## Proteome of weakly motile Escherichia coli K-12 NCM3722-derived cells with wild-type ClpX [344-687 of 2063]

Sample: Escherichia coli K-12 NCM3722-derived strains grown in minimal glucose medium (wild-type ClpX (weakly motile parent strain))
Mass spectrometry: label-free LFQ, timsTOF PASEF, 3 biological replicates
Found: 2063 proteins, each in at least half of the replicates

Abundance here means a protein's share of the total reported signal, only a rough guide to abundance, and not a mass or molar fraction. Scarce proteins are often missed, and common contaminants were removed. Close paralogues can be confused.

AA953_RS21455(speB) agmatinase  0.063%
AA953_RS07890(ddlA) D-alanine--D-alanine ligase A  0.063%
AA953_RS01815(kbl) 2-amino-3-ketobutyrate CoA ligase  0.062%
proV Glycine betaine/proline betaine transport system ATP-binding protein ProV  0.062%
AA953_RS03430(zapB) cell division protein ZapB  0.061%
AA953_RS09190(ybeD) UPF0250 family protein  0.061%
AA953_RS08110(thiI) tRNA sulfurtransferase  0.061%
AA953_RS14910(grxD) glutaredoxin  0.061%
AA953_RS19820(ffh) signal recognition particle protein  0.061%
AA953_RS03000(pepQ) Xaa-Pro dipeptidase  0.06%
murE UDP-N-acetylmuramoyl-L-alanyl-D-glutamate--2,6-diaminopimelate ligase  0.06%
hcxB Hydroxycarboxylate dehydrogenase B  0.06%
manA Mannose-6-phosphate isomerase  0.06%
ydgH Protein YdgH  0.059%
AA953_RS18120(nuoE) NADH-quinone oxidoreductase subunit E  0.059%
gltD Glutamate synthase [NADPH] small chain  0.059%
AA953_RS19405(suhB) inositol monophosphatase  0.059%
AA953_RS11985(ptsG) PTS glucose-specific subunit IIBC  0.059%
thiB Thiamine-binding periplasmic protein  0.059%
AA953_RS01505(glyQ) glycyl-tRNA synthetase subunit alpha  0.059%
AA953_RS10455(glnH) amino acid ABC transporter substrate-binding protein  0.059%
AA953_RS22755(rplU) Hypothetical protein c3944  0.058%
AA953_RS12440(dadA) amino acid dehydrogenase  0.058%
yfeX Dye-decolorizing peroxidase YfeX  0.058%
purK N5-carboxyaminoimidazole ribonucleotide synthase  0.058%
AA953_RS17210(mrp) protein mrp  0.058%
AA953_RS08020(tgt) queuine tRNA-ribosyltransferase  0.058%
AA953_RS09330(ybeZ) nucleoside triphosphate hydrolase, partial  0.058%
AA953_RS02420(glmU) bifunctional N-acetylglucosamine-1-phosphate uridyltransferase/glucosamine-1-phosphate acetyltransferase  0.058%
AA953_RS15480(selD) selenophosphate synthetase  0.057%
AA953_RS22090(hldE) bifunctional heptose 7-phosphate kinase/heptose 1-phosphate adenyltransferase  0.057%
AA953_RS22750(rpmA) 50S ribosomal protein L27  0.057%
AA953_RS17420(folE) GTP cyclohydrolase I  0.056%
AA953_RS08635(folD) bifunctional 5,10-methylene-tetrahydrofolate dehydrogenase/5,10-methylene-tetrahydrofolate cyclohydrolase  0.056%
AA953_RS09830(galM) galactose mutarotase  0.056%
AA953_RS07215(proA) gamma-glutamyl-phosphate reductase  0.056%
AA953_RS00070(fmt) methionyl-tRNA formyltransferase  0.056%
AA953_RS09150(cspE) cold-shock protein CspE  0.056%
AA953_RS08150(cyoB) cytochrome ubiquinol oxidase subunit I  0.055%
ftsY Signal recognition particle receptor FtsY  0.055%
AA953_RS23400(traT) conjugal transfer protein TraT  0.055%
AA953_RS15580(mipA) MltA-interacting protein  0.055%
AA953_RS17720(mqo) malate:quinone oxidoreductase  0.054%
rnr Ribonuclease R  0.054%
AA953_RS10835(clpA) ATP-dependent clp protease ATP-binding subunit clpA  0.054%
AA953_RS23530(sopA) protein SopA  0.054%
AA953_RS21910(parC) DNA topoisomerase 4 subunit A  0.053%
bamB Outer membrane protein assembly factor BamB  0.053%
ompT Protease 7  0.053%
gshB Glutathione synthetase  0.053%
AA953_RS11720(mdoG) glucan biosynthesis protein G  0.053%
AA953_RS07110(gmhA) phosphoheptose isomerase  0.053%
AA953_RS00065(def) peptide deformylase  0.053%
AA953_RS10870(lrp) leucine-responsive regulatory protein  0.053%
AA953_RS06610(hpt) hypoxanthine phosphoribosyltransferase  0.053%
hsdM Type I restriction enzyme EcoKI methylase subunit  0.053%
AA953_RS10580(rimO) ribosomal protein S12 methylthiotransferase RimO  0.053%
yfgM Ancillary SecYEG translocon subunit  0.053%
AA953_RS22770(murA) UDP-N-acetylglucosamine 1-carboxyvinyltransferase  0.052%
dacC D-alanyl-D-alanine carboxypeptidase DacC  0.052%
dadX Alanine racemase, catabolic  0.052%
wzzB Chain length determinant protein  0.052%
xthA Exodeoxyribonuclease III  0.052%
pntA NAD(P) transhydrogenase subunit alpha  0.052%
AA953_RS00590(aroK) shikimate kinase  0.052%
AA953_RS19120(bamC) lipoprotein  0.052%
thiF Sulfur carrier protein ThiS adenylyltransferase  0.052%
AA953_RS02595(yifE) UPF0438 family protein  0.051%
AA953_RS21575(trmB) tRNA (guanine-N(7)-)-methyltransferase  0.051%
AA953_RS19315(ispG) 4-hydroxy-3-methylbut-2-en-1-yl diphosphate synthase  0.051%
ilvA L-threonine dehydratase biosynthetic IlvA  0.051%
AA953_RS03770(thiE) thiamine phosphate synthase  0.05%
AA953_RS09885(pgl) 6-phosphogluconolactonase  0.049%
AA953_RS02940(ubiE) ubiquinone/menaquinone biosynthesis C-methyltransferase UbiE  0.049%
AA953_RS02295(yidC) protein translocase component YidC  0.049%
bglX Periplasmic beta-glucosidase  0.049%
srmB ATP-dependent RNA helicase SrmB  0.049%
AA953_RS10985(ihfB) integration host factor subunit beta  0.048%
AA953_RS12150(mnmA) tRNA(5-methylaminomethyl-2-thiouridine)-methyltransferase  0.048%
AA953_RS04560(aspA) Hypothetical protein c5221  0.048%
AA953_RS04750(hflC) protease modulator HflC, partial  0.048%
AA953_RS07190(gpt) xanthine phosphoribosyltransferase  0.048%
AA953_RS10270(bioB) biotin synthase  0.048%
AA953_RS21285(bglA) 6-phospho-beta-glucosidase BglA  0.048%
AA953_RS09455(seqA) negative modulator of initiation of replication  0.048%
AA953_RS21345(rpiA) ribose-5-phosphate isomerase  0.048%
AA953_RS11015(kdsB) 3-deoxy-manno-octulosonate cytidylyltransferase  0.047%
AA953_RS05875(deoB) phosphopentomutase  0.047%
AA953_RS11085(pncB) nicotinate phosphoribosyltransferase  0.047%
AA953_RS06440(murC) UDP-N-acetylmuramate--L-alanine ligase  0.047%
AA953_RS11800(grxB) glutaredoxin 2  0.047%
trg Methyl-accepting chemotaxis protein III  0.047%
AA953_RS06275(rapA) RNA polymerase-associated protein RapA  0.047%
tcyP L-cystine transporter TcyP  0.047%
AA953_RS16245(ftnA) non-heme ferritin  0.047%
cysQ 3'(2'),5'-bisphosphate nucleotidase CysQ  0.046%
AA953_RS03355(cpxR) two-component system response regulator  0.046%
AA953_RS05050(pmbA) peptidase PmbA  0.046%
AA953_RS10500(ldtB) transpeptidase  0.046%
metN Methionine import ATP-binding protein MetN  0.046%
AA953_RS18775(ligA) DNA ligase  0.045%
AA953_RS14815(gstA) glutathione S-transferase  0.045%
gltI Glutamate/aspartate import solute-binding protein  0.045%
AA953_RS04040(plsB) glycerol-3-phosphate acyltransferase  0.045%
AA953_RS11775(solA) N-methyl-L-tryptophan oxidase  0.045%
AA953_RS14955(ribC) riboflavin synthase  0.045%
AA953_RS19085(dapE) succinyl-diaminopimelate desuccinylase  0.045%
AA953_RS01810(tdh) L-threonine 3-dehydrogenase  0.044%
AA953_RS07960(rdgC) recombination associated protein  0.044%
purN Phosphoribosylglycinamide formyltransferase  0.044%
cpoB Cell division coordinator CpoB  0.044%
aroH Phospho-2-dehydro-3-deoxyheptonate aldolase, Trp-sensitive  0.044%
AA953_RS01940(pyrE) orotate phosphoribosyltransferase  0.044%
AA953_RS21270(ygfZ) tRNA-modifying protein YgfZ  0.044%
AA953_RS15960(eda) KHG/KDPG aldolase  0.043%
AA953_RS23535(sopB) protein SopB  0.043%
tyrB Aromatic-amino-acid aminotransferase  0.043%
AA953_RS19760(raiA) Hypothetical protein c3118  0.043%
AA953_RS10965(aroA) 3-phosphoshikimate 1-carboxyvinyltransferase  0.043%
AA953_RS15560(msrB) peptide-methionine (R)-S-oxide reductase  0.043%
lptD LPS-assembly protein LptD  0.042%
AA953_RS05830(osmY) osmotically-inducible protein Y  0.042%
AA953_RS19670(yfiF) methyltransferase  0.042%
AA953_RS12945(pyrF) orotidine 5-phosphate decarboxylase  0.042%
AA953_RS22870(elbB) glutamine amidotransferase  0.042%
metL Bifunctional aspartokinase/homoserine dehydrogenase 2  0.042%
AA953_RS14640(pntB) pyridine nucleotide transhydrogenase  0.042%
AA953_RS06590(speE) polyamine aminopropyltransferase  0.042%
AA953_RS20420(mutS) DNA mismatch repair protein MutS  0.042%
AA953_RS00670(ompR) DNA-binding response regulator  0.041%
AA953_RS23135(fis) Fis family transcriptional regulator  0.041%
waaF Lipopolysaccharide heptosyltransferase 2  0.041%
AA953_RS01465(ghrB) D-glycerate dehydrogenase  0.041%
AA953_RS01780(grxC) glutaredoxin  0.041%
AA953_RS22685(argG) argininosuccinate synthase  0.04%
thiD Hydroxymethylpyrimidine/phosphomethylpyrimidine kinase  0.04%
entF Enterobactin synthase component F  0.04%
AA953_RS20900(thyA) thymidylate synthase  0.04%
dld Quinone-dependent D-lactate dehydrogenase  0.04%
kdgR HTH-type transcriptional regulator KdgR  0.04%
cysA Sulfate/thiosulfate import ATP-binding protein CysA  0.04%
dcp Dipeptidyl carboxypeptidase  0.04%
mutT 8-oxo-dGTP diphosphatase  0.04%, seen in 2 of 3
AA953_RS05100(pyrB) aspartate carbamoyltransferase catalytic subunit  0.04%
AA953_RS08050(tsx) nucleoside-specific channel-forming protein Tsx  0.039%
AA953_RS00030(yrdA) gamma carbonic anhydrase family protein  0.039%
AA953_RS06015(yaaA) peroxide resistance protein, lowers intracellular iron  0.039%
AA953_RS12900(cysB) LysR family transcriptional regulator CysB  0.039%
AA953_RS02245(yidA) sugar-phosphatase  0.039%
AA953_RS19295(der) probable GTP-binding factor [imported]  0.039%
nfsA Oxygen-insensitive NADPH nitroreductase  0.039%
AA953_RS06345(leuC) 3-isopropylmalate dehydratase large subunit  0.038%
dhaM PEP-dependent dihydroxyacetone kinase, phosphoryl donor subunit DhaM  0.038%
AA953_RS03630(btuB) vitamin B12 transporter BtuB  0.038%
AA953_RS09735(tolR) protein TolR  0.038%
AA953_RS17595(yejK) nucleoid-associated protein  0.038%
AA953_RS04400(proP) proline/betaine transporter  0.038%
AA953_RS17840(ubiG) bifunctional 3-demethylubiquinone 3-O-methyltransferase/2-octaprenyl-6-hydroxy phenol methylase  0.038%
AA953_RS09385(umpH) ribonucleotide monophosphatase NagD  0.038%
AA953_RS10020(rexA) protein rexA  0.038%
AA953_RS04735(hfq) RNA-binding protein hfq  0.038%
AA953_RS01005(dcrB) protein DcrB  0.037%
damX Cell division protein DamX  0.037%
galE UDP-glucose 4-epimerase  0.037%
AA953_RS11995(hinT) histidine triad nucleotide-binding protein  0.037%
AA953_RS21760(gss) glutathionylspermidine synthase  0.037%
yicC Endoribonuclease YicC  0.037%
AA953_RS04135(ssb) Chain A, Crystal Structure Of Full Length E. Coli Ssb Protein  0.037%
pssA CDP-diacylglycerol--serine O-phosphatidyltransferase PssA  0.036%
AA953_RS02705(wecC) UDP-N-acetyl-D-mannosamine dehydrogenase  0.036%
ybiB Uncharacterized protein YbiB  0.036%
AA953_RS22310(exuR) exu regulon transcriptional regulator  0.036%
parE DNA topoisomerase 4 subunit B  0.036%
AA953_RS22550(rsmI) rRNA (cytidine-2-O-)-methyltransferase  0.035%
AA953_RS09220(rsfS) ribosome silencing factor RsfS  0.035%
AA953_RS03235(fdhE) formate dehydrogenase accessory protein FdhE  0.035%
AA953_RS18005(menB) 1,4-dihydroxy-2-naphthoyl-CoA synthase  0.035%
AA953_RS08385(gsk) inosine/guanosine kinase  0.035%
kdsD Arabinose 5-phosphate isomerase KdsD  0.035%
artI Putative ABC transporter arginine-binding protein 2  0.035%
AA953_RS23050(rng) bundles of cytoplasmic filaments [imported]  0.035%
AA953_RS13710(mdoD) glucan biosynthesis protein D  0.035%
AA953_RS16985(udk) uridine kinase  0.035%
AA953_RS19325(rlmN) 23S rRNA (adenine(2503)-C(2))-methyltransferase RlmN  0.035%
AA953_RS19575(pdxJ) pyridoxine 5-phosphate synthase  0.034%
AA953_RS22005(ygiC) ATP-Grasp family ATPase  0.034%
pifC Transcriptional repressor PifC  0.034%
AA953_RS06700(pcnB) poly(A) polymerase  0.034%
AA953_RS22830(lptB) ABC transporter ATP-binding protein  0.034%
prc Tail-specific protease  0.034%
rlmL Ribosomal RNA large subunit methyltransferase K/L  0.034%
AA953_RS22980(zapE) cell division protein ZapE  0.034%
AA953_RS11760(yceI) hypothetical protein  0.034%
AA953_RS02645(ppiC) peptidyl-prolyl cis-trans isomerase  0.034%
AA953_RS00570(rpe) ribulose-phosphate 3-epimerase  0.033%
hxpB Hexitol phosphatase B  0.033%
AA953_RS20740(ygdH) LOG family protein YgdH  0.033%
AA953_RS16625(amn) AMP nucleosidase  0.033%
AA953_RS17520(yeiP) elongation factor P-like protein  0.033%
hisB Histidine biosynthesis bifunctional protein HisB  0.033%
AA953_RS07825(hemB) delta-aminolevulinic acid dehydratase  0.033%
AA953_RS14820(pdxY) pyridoxamine kinase  0.033%
AA953_RS12620(narL) DNA-binding response regulator  0.033%
AA953_RS06890(lpxA) UDP-N-acetylglucosamine O-acyltransferase  0.033%
AA953_RS21235(prfB) peptide chain release factor 2  0.033%
AA953_RS08200(hupB) DNA-binding protein HU  0.033%
cnoX Chaperedoxin  0.033%
ycdY Chaperone protein YcdY  0.033%
AA953_RS08345(apt) adenine phosphoribosyltransferase  0.032%
AA953_RS16835(hisC) histidinol-phosphate aminotransferase  0.032%
engB Probable GTP-binding protein EngB  0.032%
AA953_RS15350(osmE) osmotically-inducible lipoprotein E  0.032%
hsdR Type I restriction enzyme EcoKI endonuclease subunit  0.032%
hemX Protein HemX  0.032%
folC Dihydrofolate synthase/folylpolyglutamate synthase  0.032%
AA953_RS20680(relA) (p)ppGpp synthetase  0.032%
AA953_RS19590(rnc) ribonuclease 3  0.032%
AA953_RS00585(aroB) 3-dehydroquinate synthase  0.031%
AA953_RS02460(atpB) ATP synthase subunit a  0.031%
AA953_RS14545(speG) spermidine N(1)-acetyltransferase  0.031%
AA953_RS12880(sohB) peptidase  0.031%
AA953_RS18345(aroC) chorismate synthase  0.031%
obgE GTPase ObgE/CgtA  0.031%
yggL Uncharacterized protein YggL  0.031%
AA953_RS18100(nuoI) NADH-quinone oxidoreductase subunit I  0.031%
AA953_RS06125(dapB) 4-hydroxy-tetrahydrodipicolinate reductase  0.031%
AA953_RS01785(yibN) rhodanese-like domain-containing protein  0.031%
AA953_RS05865(deoC) unnamed protein product  0.031%
AA953_RS01260(gadA) Glutamate decarboxylase alpha  0.031%
AA953_RS02270(dnaN) DNA polymerase III subunit beta  0.03%
AA953_RS03790(hemE) uroporphyrinogen decarboxylase  0.03%
AA953_RS06455(ftsA) cell division protein FtsA  0.03%
AA953_RS04585(yjeI) DUF4156 domain-containing protein  0.03%
AA953_RS02475(gidA) tRNA uridine 5-carboxymethylaminomethyl modification protein  0.03%
AA953_RS19400(trmJ) tRNA (cytidine/uridine-2-O-)-methyltransferase TrmJ  0.03%
gdhA NADP-specific glutamate dehydrogenase  0.03%
AA953_RS06355(leuA) 2-isopropylmalate synthase, partial  0.03%
AA953_RS11630(ghrA) glyoxylate/hydroxypyruvate reductase A  0.03%
AA953_RS02610(ilvG) acetolactate synthase  0.03%
AA953_RS01470(yiaF) hypothetical protein, partial  0.03%
AA953_RS09580(ybgI) Nif3-like dinuclear metal center hexameric protein  0.029%
AA953_RS07920(proC) pyrroline-5-carboxylate reductase  0.029%
AA953_RS22785(mlaC) phospholipid-binding protein  0.029%
AA953_RS02985(fre) NAD(P)H-flavin reductase  0.029%
AA953_RS22025(ribB) 3,4-dihydroxy-2-butanone-4-phosphate synthase  0.029%
AA953_RS12020(ycfP) UPF0227 protein YcfP  0.029%
AA953_RS04775(rlmB) 23S rRNA (guanosine-2-O-)-methyltransferase RlmB  0.029%
AA953_RS06340(leuD) 3-isopropylmalate dehydratase small subunit  0.029%
AA953_RS12110(potA) Fe3+/spermidine/putrescine ABC transporter ATP-binding protein  0.029%
AA953_RS03060(srkA) stress response kinase A  0.029%
AA953_RS10975(cmk) cytidylate kinase  0.029%
AA953_RS00400(yheS) ABC transporter ATP-binding protein  0.029%
AA953_RS22760(ispB) octaprenyl diphosphate synthase  0.029%
ilvB Acetolactate synthase isozyme 1 large subunit  0.029%
mpl UDP-N-acetylmuramate--L-alanyl-gamma-D-glutamyl-meso-2,6-diaminoheptandioate ligase  0.029%
pepP Xaa-Pro aminopeptidase  0.029%
hrpA ATP-dependent RNA helicase HrpA  0.028%
AA953_RS08095(dxs) 1-deoxy-D-xylulose-5-phosphate synthase  0.028%
AA953_RS02390(phoU) phosphate-specific transport system accessory protein PhoU  0.028%
AA953_RS03055(yihD) DUF1040 protein YihD  0.028%
AA953_RS16825(hisG) ATP phosphoribosyltransferase  0.028%
selB Selenocysteine-specific elongation factor  0.028%
fumC Fumarate hydratase class II  0.028%
AA953_RS18130(nuoB) NADH-quinone oxidoreductase subunit B  0.028%
iadA Isoaspartyl dipeptidase  0.028%
uup ATP-binding protein Uup  0.028%
wecE dTDP-4-amino-4,6-dideoxygalactose transaminase  0.028%
uspG Universal stress protein UP12  0.027%
AA953_RS13235(fnr) fumarate and nitrate reduction regulatory protein  0.027%
AA953_RS17160(thiM) hydroxyethylthiazole kinase  0.027%
rph Ribonuclease PH  0.027%
AA953_RS19245(ppx) exopolyphosphatase  0.027%
leuB 3-isopropylmalate dehydrogenase  0.027%
AA953_RS10810(ybjX) DUF535 domain-containing protein  0.027%
AA953_RS00135(secY) preprotein translocase subunit SecY  0.027%
AA953_RS03625(trmA) tRNA/tmRNA (uracil-C(5))-methyltransferase  0.027%
AA953_RS04050(lexA) LexA repressor  0.027%
ycaO Ribosomal protein S12 methylthiotransferase accessory factor YcaO  0.027%
wrbA NAD(P)H dehydrogenase (quinone)  0.027%
pifA Phage T7 exclusion protein  0.027%
AA953_RS09705(cydA) cytochrome BD oxidase subunit I  0.027%
AA953_RS14010(osmC) peroxiredoxin OsmC  0.027%
cysM Cysteine synthase B  0.027%
AA953_RS16290(uvrY) response regulator, partial  0.027%
ridA 2-iminobutanoate/2-iminopropanoate deaminase  0.027%
yhhX Uncharacterized oxidoreductase YhhX  0.027%
AA953_RS18780(zipA) Chain A, Solution Structure Of C-Terminal Domain Zipa  0.026%
AA953_RS16855(hisF) imidazole glycerol phosphate synthase cyclase subunit  0.026%
AA953_RS03605(oxyR) hydrogen peroxide-inducible genes activator  0.026%
ptrA Protease 3  0.026%
AA953_RS09395(nagA) N-acetylglucosamine-6-phosphate deacetylase  0.026%
AA953_RS15490(ydjA) NAD(P)H nitroreductase  0.026%
AA953_RS02410(pstS) phosphate ABC transporter substrate-binding protein  0.026%
AA953_RS06880(lpxD) UDP-3-O-(3-hydroxymyristoyl)glucosamine N-acyltransferase  0.026%
entE Enterobactin synthase component E  0.026%
AA953_RS12360(minE) cell division topological specificity factor  0.026%
AA953_RS07210(proB) glutamate 5-kinase  0.026%
AA953_RS19750(bamD) outer membrane protein assembly factor BamD  0.026%
yuaY Uncharacterized protein YuaY  0.026%
amiA N-acetylmuramoyl-L-alanine amidase AmiA  0.026%
AA953_RS23105(accB) acetyl-CoA carboxylase biotin carboxyl carrier protein subunit  0.026%
AA953_RS15950(yebG) DNA damage-inducible protein, partial  0.025%
AA953_RS06395(rsmH) ribosomal RNA small subunit methyltransferase H  0.025%
cirA Colicin I receptor  0.025%
moeA Molybdopterin molybdenumtransferase  0.025%
AA953_RS03415(glpX) fructose 1,6-bisphosphatase  0.025%
rhlE ATP-dependent RNA helicase RhlE  0.025%
AA953_RS00145(rpmD) 50S ribosomal protein L30  0.025%
AA953_RS16300(yecF) DUF2594 family protein  0.025%
AA953_RS21525(yggS) YggS family pyridoxal phosphate enzyme  0.025%
AA953_RS03065(dsbA) thiol:disulfide interchange protein DsbA  0.025%
AA953_RS22950(nanR) transcriptional regulator NanR  0.025%
AA953_RS22850(yhbJ) glmZ(sRNA)-inactivating NTPase  0.025%
AA953_RS02335(chrR) chromate reductase  0.025%
rluD Ribosomal large subunit pseudouridine synthase D  0.025%
hisD Histidinol dehydrogenase  0.025%
thiH 2-iminoacetate synthase  0.025%
AA953_RS19040(talA) transaldolase A  0.025%
AA953_RS19585(era)  0.025%
murF UDP-N-acetylmuramoyl-tripeptide--D-alanyl-D-alanine ligase  0.024%
fhuA Ferrichrome outer membrane transporter/phage receptor  0.024%
ldhA D-lactate dehydrogenase  0.024%
katE Catalase HPII  0.024%
acs Acetyl-coenzyme A synthetase  0.024%
hflX GTPase HflX  0.024%
AA953_RS04730(miaA) tRNA dimethylallyltransferase  0.024%
AA953_RS00075(rsmB) 16S rRNA m5C967 methyltransferase  0.024%
AA953_RS08355(ybaB) hypothetical protein  0.024%
AA953_RS05095(pyrI) aspartate carbamoyltransferase regulatory subunit  0.024%
argD Acetylornithine/succinyldiaminopimelate aminotransferase  0.024%
AA953_RS10995(msbA) lipid transporter ATP-binding/permease  0.024%
ribD Riboflavin biosynthesis protein RibD  0.024%
AA953_RS19320(rodZ) cytoskeleton protein RodZ  0.024%
sdaB L-serine dehydratase 2  0.024%
rffG dTDP-glucose 4,6-dehydratase 2  0.024%
AA953_RS05805(rsmC) 16S rRNA methyltransferase  0.024%
yccU Uncharacterized protein YccU  0.023%
yhjJ Protein YhjJ  0.023%
avtA Valine--pyruvate aminotransferase  0.023%
AA953_RS22710(folP) dihydropteroate synthase  0.023%
AA953_RS04680(rsgA) ribosome small subunit-dependent GTPase A  0.023%
AA953_RS06115(ispH) 4-hydroxy-3-methylbut-2-enyl diphosphate reductase  0.023%
cpdB 2',3'-cyclic-nucleotide 2'-phosphodiesterase/3'-nucleotidase  0.023%
dut Deoxyuridine 5'-triphosphate nucleotidohydrolase  0.023%